Dact3 Dishevelled-binding antagonist of beta-catenin 3 in Rattus norvegicus

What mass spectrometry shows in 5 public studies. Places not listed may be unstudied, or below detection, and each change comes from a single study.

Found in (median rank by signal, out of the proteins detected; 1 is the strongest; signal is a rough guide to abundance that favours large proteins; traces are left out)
- hippocampus — no. 4100 of 8500 (2 studies, 3700 to 4600)

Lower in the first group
- membrane-enriched fraction of rat L6 myoblast cell line differentiated into myotubes; 3 days of differentiation vs undifferentiated myoblasts: 1.8× (n=3)
- membrane-enriched fraction of rat L6 myoblast cell line differentiated into myotubes; 7-day myotubes vs undifferentiated myoblasts: 2.4× (n=3)
- lung tissue of rats; 6 h after oleic acid vs before treatment: 1.7× (n=3)
- lung tissue of rats; 24 h after oleic acid vs before treatment: 1.5× (n=3)

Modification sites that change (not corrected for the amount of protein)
- S165 phosphorylation (M0R4J7): differentiated rat L6 myotubes; DNP vs untreated: 2.2× lower (n=4)
- S170 phosphorylation (M0R4J7): differentiated rat L6 myotubes; hyperosmotic stress vs untreated: 1.8× higher (n=3)